## CLIC3, Chloride intracellular channel 3 in Sus scrofa

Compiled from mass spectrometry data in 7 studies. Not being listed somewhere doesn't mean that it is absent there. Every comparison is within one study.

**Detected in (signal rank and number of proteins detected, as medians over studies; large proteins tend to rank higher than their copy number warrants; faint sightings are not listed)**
lung; rank 670 of 4200 (2 studies, 440 to 890)
lung; rank 1200 of 4600 (1 study)
lung lower lobe; rank 1300 of 3200 (1 study)
lung upper lobe; rank 1400 of 2900 (1 study)
pancreatic ductal organoids; rank 3000 of 8300 (1 study)

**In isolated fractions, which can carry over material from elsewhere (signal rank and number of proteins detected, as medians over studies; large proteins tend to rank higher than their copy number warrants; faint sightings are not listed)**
seminal plasma, extracellular vesicles; rank 210 of 1700 (2 studies, 160 to 270)